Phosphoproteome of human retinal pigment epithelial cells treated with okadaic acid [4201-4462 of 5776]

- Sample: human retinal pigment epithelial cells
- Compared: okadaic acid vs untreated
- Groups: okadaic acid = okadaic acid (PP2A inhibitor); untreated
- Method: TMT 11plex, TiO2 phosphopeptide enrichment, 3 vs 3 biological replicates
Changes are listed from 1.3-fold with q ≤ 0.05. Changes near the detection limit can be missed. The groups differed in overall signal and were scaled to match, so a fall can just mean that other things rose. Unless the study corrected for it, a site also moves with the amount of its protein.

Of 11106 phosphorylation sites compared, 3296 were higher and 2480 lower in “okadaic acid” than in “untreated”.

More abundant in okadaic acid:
PAK4 S167 (Serine/threonine-protein kinase PAK 4) [O96013]: 1.7×, 3/3 agree, q=0.0009; WNK1 S599 (Serine/threonine-protein kinase WNK1) [Q9H4A3]: 1.7×, 3/3 agree, q=0.0003; CEP170 S466 (Centrosomal protein of 170 kDa) [Q5SW79]: 1.7×, 3/3 agree, q=2e-05; LDLR S854 (Low-density lipoprotein receptor) [P01130]: 1.7×, 3/3 agree, q=0.005; CEP250 S2229 (Centrosome-associated protein CEP250) [Q9BV73]: 1.7×, 3/3 agree, q=0.0006; MINK1 S599 (Misshapen-like kinase 1) [Q8N4C8]: 1.7×, 3/3 agree, q=0.0001; KNL1 S60 (Outer kinetochore KNL1 complex subunit KNL1) [Q8NG31]: 1.7×, 3/3 agree, q=0.0006; PAK4 S173 (Serine/threonine-protein kinase PAK 4) [O96013]: 1.7×, 3/3 agree, q=0.0003; CLIP1 S195 (CAP-Gly domain-containing linker protein 1) [P30622]: 1.7×, 3/3 agree, q=0.0002; HIRIP3 S317 (HIRA-interacting protein 3) [Q9BW71]: 1.7×, 3/3 agree, q=0.0003; CKAP4 S26 (Cytoskeleton-associated protein 4) [Q07065]: 1.7×, 3/3 agree, q=0.0009; PLEC S4675 (Plectin) [Q15149]: 1.7×, 3/3 agree, q=0.0002; TCEA1 S57 (Transcription elongation factor A protein 1) [P23193]: 1.7×, 3/3 agree, q=0.006; CPSF7 T203 (Cleavage and polyadenylation specificity factor subunit 7) [Q8N684]: 1.7×, 3/3 agree, q=0.001; EEF2 T57 (Elongation factor 2) [P13639]: 1.7×, 3/3 agree, q=0.0002; RBM15 S128 (RNA-binding protein 15) [Q96T37]: 1.7×, 3/3 agree, q=0.0001; EIF4G2 S395 (Eukaryotic translation initiation factor 4 gamma 2) [P78344]: 1.7×, 3/3 agree, q=0.005; SCRIB S1378 (Protein scribble homolog) [Q14160]: 1.7×, 3/3 agree, q=0.0003.
RASAL2 S663 (Ras GTPase-activating protein nGAP) [Q9UJF2]: 1.7×, 3/3 agree, q=0.0001; UBAP1 S205 (Ubiquitin-associated protein 1) [Q9NZ09]: 1.7×, 3/3 agree, q=0.0005; CEP43 S202 (Centrosomal protein 43) [O95684]: 1.7×, 3/3 agree, q=0.0001; CEP170B S711 (Centrosomal protein of 170 kDa protein B) [Q9Y4F5]: 1.7×, 3/3 agree, q=0.0001; LMO7 T1588 (LIM domain only protein 7) [Q8WWI1]: 1.7×, 3/3 agree, q=9e-05; ITGB1 T777 (Integrin beta-1) [P05556]: 1.7×, 3/3 agree, q=0.0004; TNS1 T985 (Tensin-1) [Q9HBL0]: 1.7×, 3/3 agree, q=0.0004; FLNB S2481 (Filamin-B) [O75369]: 1.7×, 3/3 agree, q=0.02; PHF14 S302 (PHD finger protein 14) [O94880]: 1.7×, 3/3 agree, q=0.0003; DBNL S269 (Drebrin-like protein) [Q9UJU6]: 1.7×, 3/3 agree, q=0.0001; RBM14 S244 (RNA-binding protein 14) [Q96PK6]: 1.7×, 3/3 agree, q=0.0008; AHNAK S3634 (Neuroblast differentiation-associated protein AHNAK) [Q09666]: 1.7×, 3/3 agree, q=0.004; CENPF S2288 (Centromere protein F) [P49454]: 1.7×, 3/3 agree, q=0.0007; CCDC9B S55 (Coiled-coil domain-containing protein 9B) [Q6ZUT6]: 1.7×, 3/3 agree, q=0.0001; EXOC8 S32 (Exocyst complex component 8) [Q8IYI6]: 1.7×, 3/3 agree, q=0.002; ANLN S286 (Anillin) [Q9NQW6]: 1.7×, 3/3 agree, q=0.008; TARDBP S292 (TAR DNA-binding protein 43) [Q13148]: 1.7×, 3/3 agree, q=0.0002; AHNAK2 S5741 (Protein AHNAK2) [Q8IVF2]: 1.7×, 3/3 agree, q=0.0002.
TRRAP S2054 (Transformation/transcription domain-associated protein) [Q9Y4A5]: 1.7×, 3/3 agree, q=7e-05; DPYSL2 S540 (Dihydropyrimidinase-related protein 2) [Q16555]: 1.7×, 3/3 agree, q=0.0001; OGFR S349 (Opioid growth factor receptor) [Q9NZT2]: 1.7×, 3/3 agree, q=0.0004; LMO7 S221 (LIM domain only protein 7) [Q8WWI1]: 1.7×, 3/3 agree, q=4e-05; SRRM2 S1188 (Serine/arginine repetitive matrix protein 2) [Q9UQ35]: 1.7×, 3/3 agree, q=0.004; PCBP2 S357 (Poly(rC)-binding protein 2) [Q15366]: 1.7×, 3/3 agree, q=0.02; MOGS T18 (Mannosyl-oligosaccharide glucosidase) [Q13724]: 1.7×, 3/3 agree, q=0.0003; MACO1 S244 (Macoilin) [Q8N5G2]: 1.7×, 3/3 agree, q=0.002; MAP3K7 S459 (Mitogen-activated protein kinase kinase kinase 7) [O43318]: 1.7×, 3/3 agree, q=0.0008; AKTIP S16 (AKT-interacting protein) [Q9H8T0]: 1.7×, 3/3 agree, q=0.0002; GTF2I S515 (General transcription factor II-I) [P78347]: 1.7×, 3/3 agree, q=0.003; CSNK1D T329 (Casein kinase I isoform delta) [P48730]: 1.7×, 3/3 agree, q=0.004; BMP2K S14 (BMP-2-inducible protein kinase) [Q9NSY1]: 1.7×, 3/3 agree, q=0.008; RBM15 S722 (RNA-binding protein 15) [Q96T37]: 1.7×, 3/3 agree, q=0.003; ZNF609 S804 (Zinc finger protein 609) [O15014]: 1.7×, 3/3 agree, q=0.02; RHBDF1 S8 (Inactive rhomboid protein 1) [Q96CC6]: 1.7×, 3/3 agree, q=0.0002; ARHGAP18 T158 (Rho GTPase-activating protein 18) [Q8N392]: 1.7×, 3/3 agree, q=0.0001; ARHGAP29 S1019 (Rho GTPase-activating protein 29) [Q52LW3]: 1.7×, 3/3 agree, q=0.002.
PAK4 S41 (Serine/threonine-protein kinase PAK 4) [O96013]: 1.7×, 3/3 agree, q=0.01; MAP7D3 S229 (MAP7 domain-containing protein 3) [Q8IWC1]: 1.7×, 3/3 agree, q=0.0002; MED26 S470 (Mediator of RNA polymerase II transcription subunit 26) [O95402]: 1.7×, 3/3 agree, q=0.004; YTHDF2 S2 (YTH domain-containing family protein 2) [Q9Y5A9]: 1.7×, 3/3 agree, q=0.0002; TRIM28 S479 (Transcription intermediary factor 1-beta) [Q13263]: 1.7×, 3/3 agree, q=0.0003; CCAR2 S195 (Cell cycle and apoptosis regulator protein 2) [Q8N163]: 1.7×, 3/3 agree, q=0.0007; TNKS1BP1 S498 (182 kDa tankyrase-1-binding protein) [Q9C0C2]: 1.7×, 3/3 agree, q=0.02; SHC3 S402 (SHC-transforming protein 3) [Q92529]: 1.7×, 3/3 agree, q=0.002; NHSL3 S979 (NHS-like protein 3) [Q9P206]: 1.7×, 3/3 agree, q=0.0003; STAM2 S177 (Signal transducing adapter molecule 2) [O75886]: 1.7×, 3/3 agree, q=0.005; TSC1 S505 (Hamartin) [Q92574]: 1.7×, 3/3 agree, q=0.0002; RAD50 T690 (DNA repair protein RAD50) [Q92878]: 1.7×, 3/3 agree, q=0.002; ATXN2L S559 (Ataxin-2-like protein) [Q8WWM7]: 1.7×, 3/3 agree, q=3e-05; MPDZ S1078 (Multiple PDZ domain protein) [O75970]: 1.7×, 3/3 agree, q=0.0009; SCYL2 S677 (SCY1-like protein 2) [Q6P3W7]: 1.7×, 3/3 agree, q=8e-05; UBA6 S36 (Ubiquitin-like modifier-activating enzyme 6) [A0AVT1]: 1.7×, 3/3 agree, q=0.003; RAF1/ARAF S624 (RAF proto-oncogene serine/threonine-protein kinase) [P04049]: 1.7×, 3/3 agree, q=0.02; MACF1 S6967 (Microtubule-actin cross-linking factor 1, isoforms 1/2/3/4/5) [Q9UPN3]: 1.7×, 3/3 agree, q=0.0001.
DST S2116 (Dystonin) [Q03001]: 1.7×, 3/3 agree, q=0.0004; AHNAK S5593 (Neuroblast differentiation-associated protein AHNAK) [Q09666]: 1.7×, 3/3 agree, q=0.02; SH3RF1 S801 (E3 ubiquitin-protein ligase SH3RF1) [Q7Z6J0]: 1.7×, 3/3 agree, q=0.001; EIF3A S1188 (Eukaryotic translation initiation factor 3 subunit A) [Q14152]: 1.7×, 3/3 agree, q=0.001; GAK S73 (Cyclin-G-associated kinase) [O14976]: 1.7×, 3/3 agree, q=0.0003; MIA2/CTAGE1 S1243 (Melanoma inhibitory activity protein 2) [Q96PC5]: 1.7×, 3/3 agree, q=0.002; DDX52 S22 (Probable ATP-dependent RNA helicase DDX52) [Q9Y2R4]: 1.7×, 3/3 agree, q=0.0006; USP14 T235 (Ubiquitin carboxyl-terminal hydrolase 14) [P54578]: 1.7×, 3/3 agree, q=0.002; WASHC2A/WASHC2C S288 (WASH complex subunit 2A) [Q641Q2]: 1.7×, 3/3 agree, q=7e-05; PHLDB1 S334 (Pleckstrin homology-like domain family B member 1) [Q86UU1]: 1.7×, 3/3 agree, q=0.003; BAG3 S268 (BAG family molecular chaperone regulator 3) [O95817]: 1.7×, 3/3 agree, q=0.0009; AFDN S424 (Afadin) [P55196]: 1.7×, 3/3 agree, q=0.003; PPP6R2 S680 (Serine/threonine-protein phosphatase 6 regulatory subunit 2) [O75170]: 1.7×, 3/3 agree, q=0.002; KDM3B T1307 (Lysine-specific demethylase 3B) [Q7LBC6]: 1.7×, 3/3 agree, q=0.009; ADD2 S619 (Beta-adducin) [P35612]: 1.7×, 3/3 agree, q=0.0005; PFKL T773 (ATP-dependent 6-phosphofructokinase, liver type) [P17858]: 1.7×, 3/3 agree, q=0.0003; AKAP12 S514 (A-kinase anchor protein 12) [Q02952]: 1.7×, 3/3 agree, q=0.0005; TRIO S1785 and/or S1786 (Triple functional domain protein) [O75962]: 1.7×, 3/3 agree, q=0.003.
HCFC1 S598 (Host cell factor 1) [P51610]: 1.7×, 3/3 agree, q=0.0004; DST S2151 (Dystonin) [Q03001]: 1.7×, 3/3 agree, q=0.0008; ESYT1 S963 (Extended synaptotagmin-1) [Q9BSJ8]: 1.7×, 3/3 agree, q=0.0001; EEF2K S491 (Eukaryotic elongation factor 2 kinase) [O00418]: 1.7×, 3/3 agree, q=0.01; MORF4L2 S71 (Mortality factor 4-like protein 2) [Q15014]: 1.7×, 3/3 agree, q=0.0009; SRGAP1 S917 (SLIT-ROBO Rho GTPase-activating protein 1) [Q7Z6B7]: 1.7×, 3/3 agree, q=0.0008; CEP43 T169 (Centrosomal protein 43) [O95684]: 1.7×, 3/3 agree, q=0.0004; AHNAK2 S4046 (Protein AHNAK2) [Q8IVF2]: 1.7×, 3/3 agree, q=0.002; CEP170B S619 (Centrosomal protein of 170 kDa protein B) [Q9Y4F5]: 1.7×, 3/3 agree, q=0.0004; PRKD2 S710 (Serine/threonine-protein kinase D2) [Q9BZL6]: 1.7×, 3/3 agree, q=0.0002; ZC3H14 S134 (Zinc finger CCCH domain-containing protein 14) [Q6PJT7]: 1.7×, 3/3 agree, q=0.0003; PCM1 S119 (Pericentriolar material 1 protein) [Q15154]: 1.7×, 3/3 agree, q=0.0003; PFKL S775 (ATP-dependent 6-phosphofructokinase, liver type) [P17858]: 1.7×, 3/3 agree, q=7e-05; CHD1 S1081 (Chromodomain-helicase-DNA-binding protein 1) [O14646]: 1.7×, 3/3 agree, q=0.0007; SF3B1 T207 (Splicing factor 3B subunit 1) [O75533]: 1.7×, 3/3 agree, q=0.0001; RPAP2 S429 (Putative RNA polymerase II subunit B1 CTD phosphatase RPAP2) [Q8IXW5]: 1.7×, 3/3 agree, q=0.02; RC3H2 S1017 (Roquin-2) [Q9HBD1]: 1.7×, 3/3 agree, q=0.0005; CDCA8 S250 (Borealin) [Q53HL2]: 1.7×, 3/3 agree, q=0.0006.
ORC2 S122 (Origin recognition complex subunit 2) [Q13416]: 1.7×, 3/3 agree, q=0.003; MAPRE2 S228 (Microtubule-associated protein RP/EB family member 2) [Q15555]: 1.7×, 3/3 agree, q=0.003; DPYSL3 T509 (Dihydropyrimidinase-related protein 3) [Q14195]: 1.7×, 3/3 agree, q=0.0006; RIPK1 S6 (Receptor-interacting serine/threonine-protein kinase 1) [Q13546]: 1.7×, 3/3 agree, q=0.02; VTI1B S138 (Vesicle transport through interaction with t-SNAREs homolog 1B) [Q9UEU0]: 1.7×, 3/3 agree, q=0.001; LMO7 S1295 (LIM domain only protein 7) [Q8WWI1]: 1.7×, 3/3 agree, q=0.002; AHNAK2 S4710 (Protein AHNAK2) [Q8IVF2]: 1.7×, 3/3 agree, q=0.02; OPTN S342 (Optineurin) [Q96CV9]: 1.7×, 3/3 agree, q=0.001; TBC1D2B S317 (TBC1 domain family member 2B) [Q9UPU7]: 1.7×, 3/3 agree, q=0.002; KIAA1671 S1441 (Uncharacterized protein KIAA1671) [Q9BY89]: 1.7×, 3/3 agree, q=0.0004; CIT S440 (Citron Rho-interacting kinase) [O14578]: 1.7×, 3/3 agree, q=0.001; CCDC77 S210 (Coiled-coil domain-containing protein 77) [Q9BR77]: 1.7×, 3/3 agree, q=0.0006; DCTN2 S83 (Dynactin subunit 2) [Q13561]: 1.7×, 3/3 agree, q=0.0009; AHNAK2 S5706 (Protein AHNAK2) [Q8IVF2]: 1.7×, 3/3 agree, q=0.002; ARHGEF2 S645 (Rho guanine nucleotide exchange factor 2) [Q92974]: 1.7×, 3/3 agree, q=9e-05; YBX1 S209 (Y-box-binding protein 1) [P67809]: 1.7×, 3/3 agree, q=0.0002; CCDC9B S392 (Coiled-coil domain-containing protein 9B) [Q6ZUT6]: 1.7×, 3/3 agree, q=0.0005; GBF1 T1338 (Golgi-specific brefeldin A-resistance guanine nucleotide exchange factor 1) [Q92538]: 1.7×, 3/3 agree, q=0.001.
AMPD2 S88 (AMP deaminase 2) [Q01433]: 1.7×, 3/3 agree, q=0.007; HS1BP3 S3 (HCLS1-binding protein 3) [Q53T59]: 1.7×, 3/3 agree, q=0.003; AHCTF1 S1884 (Protein ELYS) [Q8WYP5]: 1.7×, 3/3 agree, q=0.003; SEC23IP S636 (SEC23-interacting protein) [Q9Y6Y8]: 1.7×, 3/3 agree, q=0.004; PLEC T4030 (Plectin) [Q15149]: 1.7×, 3/3 agree, q=0.007.

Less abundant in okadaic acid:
MPDZ S230 (Multiple PDZ domain protein) [O75970]: 1.3×, 3/3 agree, q=0.02; SRRM2 S1129 (Serine/arginine repetitive matrix protein 2) [Q9UQ35]: 1.3×, 3/3 agree, q=0.002; MYO5A S600 (Unconventional myosin-Va) [Q9Y4I1]: 1.3×, 3/3 agree, q=0.004; ULK1 S467 (Serine/threonine-protein kinase ULK1) [O75385]: 1.3×, 3/3 agree, q=0.006; SRRM2 S1672 and/or S1674 (Serine/arginine repetitive matrix protein 2) [Q9UQ35]: 1.3×, 3/3 agree, q=0.003; LSM14A S183 (Protein LSM14 homolog A) [Q8ND56]: 1.3×, 3/3 agree, q=0.04; AKAP17A S638 (A-kinase anchor protein 17A) [Q02040]: 1.3×, 3/3 agree, q=0.002; ZNRF2 S135 (E3 ubiquitin-protein ligase ZNRF2) [Q8NHG8]: 1.3×, 3/3 agree, q=0.01; TICRR S1430 and/or S1433 (Treslin) [Q7Z2Z1]: 1.3×, 3/3 agree, q=0.005; ERCC5 S341 (DNA excision repair protein ERCC-5) [P28715]: 1.3×, 3/3 agree, q=0.002; SAP30 S131 (Histone deacetylase complex subunit SAP30) [O75446]: 1.3×, 3/3 agree, q=0.01; PRR12 T1561 and/or S1568 (Proline-rich protein 12) [Q9ULL5]: 1.3×, 3/3 agree, q=0.008; NOP9 S7 (Nucleolar protein 9) [Q86U38]: 1.3×, 3/3 agree, q=0.002; DKC1 S494 (H/ACA ribonucleoprotein complex subunit DKC1) [O60832]: 1.3×, 3/3 agree, q=0.0008; PPAN S359 (Suppressor of SWI4 1 homolog) [Q9NQ55]: 1.3×, 3/3 agree, q=0.001; HPS5 T562 (BLOC-2 complex member HPS5) [Q9UPZ3]: 1.3×, 3/3 agree, q=0.003; TCOF1 T1269 (Treacle protein) [Q13428]: 1.3×, 3/3 agree, q=0.005; R3HDM2 S349 (R3H domain-containing protein 2) [Q9Y2K5]: 1.3×, 3/3 agree, q=0.01; ORC1 S199 (Origin recognition complex subunit 1) [Q13415]: 1.3×, 3/3 agree, q=0.02; MAP7D1 T21 (MAP7 domain-containing protein 1) [Q3KQU3]: 1.3×, 3/3 agree, q=0.02; SRRM2 S2581 (Serine/arginine repetitive matrix protein 2) [Q9UQ35]: 1.3×, 3/3 agree, q=0.001; MCM2 S381 (DNA replication licensing factor MCM2) [P49736]: 1.3×, 3/3 agree, q=0.01; PPIG S397 (Peptidyl-prolyl cis-trans isomerase G) [Q13427]: 1.3×, 3/3 agree, q=0.004; AKAP1 S444 (A-kinase anchor protein 1, mitochondrial) [Q92667]: 1.3×, 3/3 agree, q=0.03; RPS6 S236 (Small ribosomal subunit protein eS6) [P62753]: 1.3×, 3/3 agree, q=0.003; SH2B3 S150 (SH2B adapter protein 3) [Q9UQQ2]: 1.3×, 3/3 agree, q=0.002; AKAP17A S537 (A-kinase anchor protein 17A) [Q02040]: 1.3×, 3/3 agree, q=0.003.
MAP1A S1791 (Microtubule-associated protein 1A) [P78559]: 1.3×, 3/3 agree, q=0.03; ZC3H13 S848 and/or S853 (Zinc finger CCCH domain-containing protein 13) [Q5T200]: 1.3×, 3/3 agree, q=0.0009; MAP4 T526 (Microtubule-associated protein 4) [P27816]: 1.3×, 3/3 agree, q=0.03; SYNPO S685 (Synaptopodin) [Q8N3V7]: 1.3×, 3/3 agree, q=0.009; TCOF1 S1471 (Treacle protein) [Q13428]: 1.3×, 3/3 agree, q=0.01; CCNE2 S21 (G1/S-specific cyclin-E2) [O96020]: 1.3×, 3/3 agree, q=0.01; TRAFD1 S327 (TRAF-type zinc finger domain-containing protein 1) [O14545]: 1.3×, 3/3 agree, q=0.001; PDCD4 S457 (Programmed cell death protein 4) [Q53EL6]: 1.3×, 3/3 agree, q=0.001; TRIM16 S60 (Tripartite motif-containing protein 16) [O95361]: 1.3×, 3/3 agree, q=0.03; VDAC2 S115 (Non-selective voltage-gated ion channel VDAC2) [P45880]: 1.3×, 3/3 agree, q=0.007; SRRM1 Y604 (Serine/arginine repetitive matrix protein 1) [Q8IYB3]: 1.3×, 3/3 agree, q=0.001; ARL6IP4 S148 (ADP-ribosylation factor-like protein 6-interacting protein 4) [Q66PJ3]: 1.3×, 3/3 agree, q=0.003; RNPS1 S251 (RNA-binding protein with serine-rich domain 1) [Q15287]: 1.3×, 3/3 agree, q=0.01; SRRM2 S484 (Serine/arginine repetitive matrix protein 2) [Q9UQ35]: 1.3×, 3/3 agree, q=0.001; PHF2 S1059 (Lysine-specific demethylase PHF2) [O75151]: 1.3×, 3/3 agree, q=0.01; LARP4B S736 (La-related protein 4B) [Q92615]: 1.3×, 3/3 agree, q=0.0008; LMNB2 S5 (Lamin-B2) [Q03252]: 1.3×, 3/3 agree, q=0.004; NFATC4 S334 (Nuclear factor of activated T-cells, cytoplasmic 4) [Q14934]: 1.3×, 3/3 agree, q=0.01; BRPF3 S17 and/or S19 (Bromodomain and PHD finger-containing protein 3) [Q9ULD4]: 1.3×, 3/3 agree, q=0.001; NOLC1 S693 (Nucleolar and coiled-body phosphoprotein 1) [Q14978]: 1.3×, 3/3 agree, q=0.005; CHAMP1 S427 (Chromosome alignment-maintaining phosphoprotein 1) [Q96JM3]: 1.3×, 3/3 agree, q=0.001; ACIN1 S1004 (Apoptotic chromatin condensation inducer in the nucleus) [Q9UKV3]: 1.3×, 3/3 agree, q=0.004; CDC42EP4 S292 (Cdc42 effector protein 4) [Q9H3Q1]: 1.3×, 3/3 agree, q=0.005; OTUD4 S1023 and/or S1024 (OTU domain-containing protein 4) [Q01804]: 1.3×, 3/3 agree, q=0.006; POLA2 S147 (DNA polymerase alpha subunit B) [Q14181]: 1.3×, 3/3 agree, q=0.004; RALGAPA1 S797 (Ral GTPase-activating protein subunit alpha-1) [Q6GYQ0]: 1.3×, 3/3 agree, q=0.005; CBX3 S99 (Chromobox protein homolog 3) [Q13185]: 1.3×, 3/3 agree, q=0.001.
AKAP17A T644 (A-kinase anchor protein 17A) [Q02040]: 1.3×, 3/3 agree, q=0.007; RBM10 S723 (RNA-binding protein 10) [P98175]: 1.3×, 3/3 agree, q=0.003; NOC3L S787 (Nucleolar complex protein 3 homolog) [Q8WTT2]: 1.3×, 3/3 agree, q=0.02; SNTB1 S389 (Beta-1-syntrophin) [Q13884]: 1.3×, 3/3 agree, q=0.004; YTHDC1 S120 (YTH domain-containing protein 1) [Q96MU7]: 1.3×, 3/3 agree, q=0.02; SETX S1017 and/or S1019 (Probable helicase senataxin) [Q7Z333]: 1.3×, 3/3 agree, q=0.007; CCDC92 S211 (Coiled-coil domain-containing protein 92) [Q53HC0]: 1.3×, 3/3 agree, q=0.005; CAMKK1 S458 (Calcium/calmodulin-dependent protein kinase kinase 1) [Q8N5S9]: 1.3×, 3/3 agree, q=0.04; ELOA T371 (Elongin-A) [Q14241]: 1.3×, 3/3 agree, q=0.05; STK10 S438 (Serine/threonine-protein kinase 10) [O94804]: 1.3×, 3/3 agree, q=0.004; SRRM1 S696 (Serine/arginine repetitive matrix protein 1) [Q8IYB3]: 1.3×, 3/3 agree, q=0.001; RSL1D1 S361 (Ribosomal L1 domain-containing protein 1) [O76021]: 1.3×, 3/3 agree, q=0.001; RFC1 S71 (Replication factor C subunit 1) [P35251]: 1.3×, 3/3 agree, q=0.007; RAVER1 S14 (Ribonucleoprotein PTB-binding 1) [Q8IY67]: 1.3×, 3/3 agree, q=0.002; PCNX3 S287 (Pecanex-like protein 3) [Q9H6A9]: 1.3×, 3/3 agree, q=0.002; GCFC2 S174 (Intron Large complex component GCFC2) [P16383]: 1.3×, 3/3 agree, q=0.006; OTUD5 S165 and/or S177 (OTU domain-containing protein 5) [Q96G74]: 1.3×, 3/3 agree, q=0.01; PPP1R35 S52 (Protein phosphatase 1 regulatory subunit 35) [Q8TAP8]: 1.3×, 3/3 agree, q=0.01; TNKS1BP1 S691 (182 kDa tankyrase-1-binding protein) [Q9C0C2]: 1.3×, 3/3 agree, q=0.003; SPAG5 S135 (Sperm-associated antigen 5) [Q96R06]: 1.3×, 3/3 agree, q=0.03; TOP2A S1213 (DNA topoisomerase 2-alpha) [P11388]: 1.3×, 3/3 agree, q=0.001; SRRM1 S402 and/or T406 (Serine/arginine repetitive matrix protein 1) [Q8IYB3]: 1.3×, 3/3 agree, q=0.001; DDX42 S109 (ATP-dependent RNA helicase DDX42) [Q86XP3]: 1.3×, 3/3 agree, q=0.003; PPP1R37 S561 (Protein phosphatase 1 regulatory subunit 37) [O75864]: 1.3×, 3/3 agree, q=0.007; TRA2A S100 (Transformer-2 protein homolog alpha) [Q13595]: 1.3×, 3/3 agree, q=0.003; SRSF3 S108 (Serine/arginine-rich splicing factor 3) [P84103]: 1.3×, 3/3 agree, q=0.002; SRRM2 T903 (Serine/arginine repetitive matrix protein 2) [Q9UQ35]: 1.3×, 3/3 agree, q=0.002.
ARID4B T793 (AT-rich interactive domain-containing protein 4B) [Q4LE39]: 1.3×, 3/3 agree, q=0.006; RBM10 S733 (RNA-binding protein 10) [P98175]: 1.3×, 3/3 agree, q=0.002; USP8 S718 (Ubiquitin carboxyl-terminal hydrolase 8) [P40818]: 1.3×, 3/3 agree, q=0.003; SRRM1 S713 (Serine/arginine repetitive matrix protein 1) [Q8IYB3]: 1.3×, 3/3 agree, q=0.001; CHAF1B S428 and/or T433 (Chromatin assembly factor 1 subunit B) [Q13112]: 1.3×, 3/3 agree, q=0.001; CCDC167 S42 (Coiled-coil domain-containing protein 167) [Q9P0B6]: 1.3×, 3/3 agree, q=0.002; DAG1 T790 (Dystroglycan 1) [Q14118]: 1.3×, 3/3 agree, q=0.04; SRRM1 S738 (Serine/arginine repetitive matrix protein 1) [Q8IYB3]: 1.3×, 3/3 agree, q=0.001; SRRM1 S706 (Serine/arginine repetitive matrix protein 1) [Q8IYB3]: 1.3×, 3/3 agree, q=0.002; HIRIP3 S555 (HIRA-interacting protein 3) [Q9BW71]: 1.3×, 3/3 agree, q=0.002; ZNF185 T447 (Zinc finger protein 185) [O15231]: 1.3×, 3/3 agree, q=0.02; RBL1 S1041 (Retinoblastoma-like protein 1) [P28749]: 1.3×, 3/3 agree, q=0.04; FGD6 S1293 (FYVE, RhoGEF and PH domain-containing protein 6) [Q6ZV73]: 1.3×, 3/3 agree, q=0.01; SPEN S1857 (Msx2-interacting protein) [Q96T58]: 1.3×, 3/3 agree, q=0.004; SRRM2 S1501 (Serine/arginine repetitive matrix protein 2) [Q9UQ35]: 1.3×, 3/3 agree, q=0.002; EPHA2 S570 (Ephrin type-A receptor 2) [P29317]: 1.3×, 3/3 agree, q=0.003; GTF3C3 S43 (General transcription factor 3C polypeptide 3) [Q9Y5Q9]: 1.3×, 3/3 agree, q=0.0009; PRP4K S366 and/or S368 (Serine/threonine-protein kinase PRP4 homolog) [Q13523]: 1.3×, 3/3 agree, q=0.004; SNIP1 S76 (Smad nuclear-interacting protein 1) [Q8TAD8]: 1.3×, 3/3 agree, q=0.002; PARD3 S383 (Partitioning defective 3 homolog) [Q8TEW0]: 1.3×, 3/3 agree, q=0.006; CDCA7L S139 (Cell division cycle-associated 7-like protein) [Q96GN5]: 1.3×, 3/3 agree, q=0.03; PHIP S911 (PH-interacting protein) [Q8WWQ0]: 1.3×, 3/3 agree, q=0.005; RIMS2 S400 (Regulating synaptic membrane exocytosis protein 2) [Q9UQ26]: 1.3×, 3/3 agree, q=0.02; MAP1B S1258 (Microtubule-associated protein 1B) [P46821]: 1.3×, 3/3 agree, q=0.002; LMNA S277 (Prelamin-A/C) [P02545]: 1.3×, 3/3 agree, q=0.001; WRNIP1 S65 (ATPase WRNIP1) [Q96S55]: 1.3×, 3/3 agree, q=0.0009; HABP4 S108 (Intracellular hyaluronan-binding protein 4) [Q5JVS0]: 1.3×, 3/3 agree, q=0.006.
NUP98 S888 (Nuclear pore complex protein Nup98-Nup96) [P52948]: 1.3×, 3/3 agree, q=0.002; LMO7 S991 (LIM domain only protein 7) [Q8WWI1]: 1.3×, 3/3 agree, q=0.004; SRRM2 S790 and/or T792 (Serine/arginine repetitive matrix protein 2) [Q9UQ35]: 1.3×, 3/3 agree, q=0.01; PNISR S561 (Arginine/serine-rich protein PNISR) [Q8TF01]: 1.3×, 3/3 agree, q=0.04; SMARCA4 S695 (SWI/SNF-related matrix-associated actin-dependent regulator of chromatin subfamily A member 4) [P51532]: 1.3×, 3/3 agree, q=0.0009; HNRNPK S75 (Heterogeneous nuclear ribonucleoprotein K) [P61978]: 1.3×, 3/3 agree, q=0.01; LRCH3 S324 (DISP complex protein LRCH3) [Q96II8]: 1.3×, 3/3 agree, q=0.007; ARHGEF6 S225 (Rho guanine nucleotide exchange factor 6) [Q15052]: 1.3×, 3/3 agree, q=0.007; FRMPD4 T579 (FERM and PDZ domain-containing protein 4) [Q14CM0]: 1.3×, 3/3 agree, q=0.03; ZC3H13 T263 and/or S265 (Zinc finger CCCH domain-containing protein 13) [Q5T200]: 1.3×, 3/3 agree, q=0.004; NCAPG S973 and/or S975 (Condensin complex subunit 3) [Q9BPX3]: 1.3×, 3/3 agree, q=0.02; DDX51 S83 (ATP-dependent RNA helicase DDX51) [Q8N8A6]: 1.3×, 3/3 agree, q=0.002; CDC25C S216 (M-phase inducer phosphatase 3) [P30307]: 1.3×, 3/3 agree, q=0.02; RALBP1 S92 and/or S93 (RalA-binding protein 1) [Q15311]: 1.3×, 3/3 agree, q=0.001; ANKRD17 S2044 and/or S2045 (Ankyrin repeat domain-containing protein 17) [O75179]: 1.3×, 3/3 agree, q=0.02; KIAA1671 S1695 (Uncharacterized protein KIAA1671) [Q9BY89]: 1.3×, 3/3 agree, q=0.02; RERE T599 (Arginine-glutamic acid dipeptide repeats protein) [Q9P2R6]: 1.3×, 3/3 agree, q=0.006; RSF1 S622 (Remodeling and spacing factor 1) [Q96T23]: 1.3×, 3/3 agree, q=0.007; GATAD2B T5 (Transcriptional repressor p66-beta) [Q8WXI9]: 1.3×, 3/3 agree, q=0.02; CCDC86 S47 (Coiled-coil domain-containing protein 86) [Q9H6F5]: 1.3×, 3/3 agree, q=0.001; SUV39H1 S391 (Histone-lysine N-methyltransferase SUV39H1) [O43463]: 1.3×, 3/3 agree, q=0.005; MCMBP S154 (Mini-chromosome maintenance complex-binding protein) [Q9BTE3]: 1.3×, 3/3 agree, q=0.01; TCF3 S379 (Transcription factor E2-alpha) [P15923]: 1.3×, 3/3 agree, q=0.04.